**Mus musculus Ccnd3 (G1/S-specific cyclin-D3) [P30282]**

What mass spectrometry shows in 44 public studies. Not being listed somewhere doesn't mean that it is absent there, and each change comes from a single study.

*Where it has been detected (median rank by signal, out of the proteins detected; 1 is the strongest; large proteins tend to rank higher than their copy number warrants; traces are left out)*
- Hepa 1-6 cells [#2100 of 7800 (1 study)]
- C2C12 myotubes [#1800 of 3600 (1 study)]
- pancreatic epithelial cells [#2400 of 5400 (1 study)]
- γδT17 cells [#2900 of 6100 (1 study)]
- muscle stem cells [#3200 of 6900 (1 study)]
- bone marrow pro/pre-B cells [#2900 of 4200 (1 study)]
- glomerulus [#3500 of 6300 (1 study)]
- thymus [#3500 of 5800 (2 studies, 2200 to 4800)]
- cytotoxic T cells [#3800 of 6700 (4 studies, 3200 to 4000)]
- spleen [#4300 of 8300 (2 studies, 3800 to 4700)]
- T cells [#4200 of 7400 (1 study)]
- Th2 cells [#4200 of 7200 (1 study)]
- cardiac outflow tract [#4000 of 6200 (1 study)]
- B16-F10 cells [#4300 of 7400 (1 study)]
- embryonic fibroblasts [#4800 of 8800 (3 studies, 3500 to 5600)]
- kidney glomerulus [#4900 of 8800 (1 study)]
- cortical astrocytes [#4300 of 6500 (1 study)]
- NSC-34 cells [#4300 of 6300 (1 study)]
- CD8+ T cells [#4900 of 7700 (1 study)]
- C2C12 cells [#4800 of 7200 (1 study)]
- embryo head [#5100 of 7400 (1 study)]
- glomeruli [#6200 of 9700 (1 study)]
- visceral adipose tissue [#6000 of 8700 (1 study)]

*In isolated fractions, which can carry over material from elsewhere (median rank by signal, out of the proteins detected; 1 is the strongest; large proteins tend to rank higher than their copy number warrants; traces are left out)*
- bone marrow, cytoplasm [#2400 of 8000 (1 study)]

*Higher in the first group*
- TLR9 ligand added vs none, in wild-type B cells stimulated with anti-IgM and anti-CD40 — splenic CD23+ B cells from mice, purified and stimulated in vitro — 2-fold (n=4)
- TLR9 ligand added vs none, in Rock1 knockout B cells stimulated with anti-IgM and anti-CD40 — splenic CD23+ B cells from mice, purified and stimulated in vitro — 1.8-fold (n=4)
- CD3/CD28 activation for 24 h vs non-stimulated, empty vector — primary CD4+ T cells from mice transduced with an empty vector — 1.9-fold (n=4)
- CD3/CD28 activation for 48 h vs non-stimulated, empty vector — primary CD4+ T cells from mice transduced with an empty vector — 2.8-fold (n=4)
- Dot1l knockout vs wild type — mouse CD8 T cells activated and expanded in culture for 8 days — 1.5-fold (n=4)
- 2i + LIF medium vs serum + LIF medium — 46C mouse embryonic stem cells — 1.8-fold (n=2)
- postnatal day 5 vs day 2 — oocytes isolated from mouse ovaries — 2.3-fold (n=6)
- Psmb7 knockout vs ROSA control knockout, untreated — RAW264.7-Dox-Cas9 mouse macrophage cells with Cas9 induced by doxycycline — 1.5-fold (n=3)
- LPS vs untreated, in ROSA control knockout cells — RAW264.7-Dox-Cas9 mouse macrophage cells with Cas9 induced by doxycycline — 2.4-fold (n=3)

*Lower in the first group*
- FOXK1 overexpression vs empty vector, both activated with CD3/CD28 for 48 h — primary CD4+ T cells from mice transduced with a Foxk1 vector vs primary CD4+ T cells from mice transduced with an empty vector — 1.6-fold (n=4)
- late G1 (high phospho-Rb) vs G0/early G1 (low phospho-Rb) — activated OT-1 CD8 T cells expanded in culture from mouse lymph nodes, fixed and sorted by cell cycle phase — 1.5-fold (n=3)
- cycloheximide vs none, during 4.5 h anti-CD3 restimulation, wild type — in vitro activated cytotoxic T lymphocytes from mouse, maintained in IL-2 — 2.8-fold (n=4)
- cycloheximide vs none, during 4.5 h anti-CD3 restimulation, Usp30 knockout — in vitro activated cytotoxic T lymphocytes from mouse, maintained in IL-2 — 3.7-fold (n=4)
- XO vs XX wild type — female 1.8 XX mouse embryonic stem cells — 1.8-fold (n=6)
- 4 weeks vs 1 week of age — kidney of C57BL/6J mice — 2.7-fold (n=10)
- IL-4 vs untreated — cultured primary mouse mast cells — 2-fold (n=4)
- siRNA knockdown vs negative control siRNA — cultured NG2-positive pericytes from mouse skin — 2.4-fold (n=3)
- 4 weeks vs 1 week of age — spleen of C57BL/6J mice — 2.5-fold (n=10)
- 8 weeks vs 4 weeks of age — spleen of C57BL/6J mice — 2.1-fold (n=10)

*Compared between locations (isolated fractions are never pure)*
- nucleus vs whole cell input — mouse neural stem cells — 1.9-fold higher (n=4)
- thymus vs spleen — Mus musculus — quantified only in thymus (n=3)

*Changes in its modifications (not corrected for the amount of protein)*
- S264 phosphorylation (P30282): antimycin A vs untreated, both insulin-stimulated — mouse 3T3-L1 adipocytes differentiated in culture — 1.6-fold higher (n=4)
- S264 phosphorylation (P30282): Ybx1 shRNA knockdown vs non-targeting shRNA — mouse Ba/F3 pro-B cells expressing JAK2 V617F — 1.6-fold higher (n=4)
- S264 phosphorylation (P30282): HBSS starvation (1 h) vs fed DMEM, in ULK1-re-expressing cells — ULK1/ULK2 double knockout mouse embryonic fibroblasts — 1.9-fold lower (n=5)
- S264 phosphorylation (P30282): day 3 vs day 1 after plating, Erk1 R84H — mouse NIH3T3 cell clones stably expressing human Erk1 — 1.7-fold lower (n=3)
- S279 phosphorylation (P30282): JAK2 V617F vs wild-type JAK2, both untreated — mouse Ba/F3 pro-B cells expressing JAK2 — quantified only in V617F untreated (n=4)